pain Transient receptor potential cation channel protein painless, Drosophila melanogaster [Q9W0Y6]

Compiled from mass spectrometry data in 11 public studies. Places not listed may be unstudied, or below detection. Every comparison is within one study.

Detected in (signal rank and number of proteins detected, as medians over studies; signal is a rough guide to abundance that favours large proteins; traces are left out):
- head  no. 1200 of 4600 (4 studies, 500 to 1600)
- whole body  no. 1400 of 4900 (2 studies, 650 to 2100)
- female reproductive tract  no. 970 of 1700 (1 study)
- prepupa  no. 2200 of 6900 (1 study)
- testis  no. 2300 of 5700 (1 study)
- larva  no. 2500 of 5000 (1 study)

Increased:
- dissected guts of adult female Drosophila melanogaster; P. entomophila infection (16 h) vs uninfected: 1.6-fold (n=5)
- indirect flight muscles of adult Drosophila melanogaster; salm knockdown vs wild type: 1.4-fold (n=2)
- whole third instar Drosophila melanogaster larvae; POLγ exonuclease-deficient mtDNA mutator vs tamas wild-type control: 1.7-fold (n=4)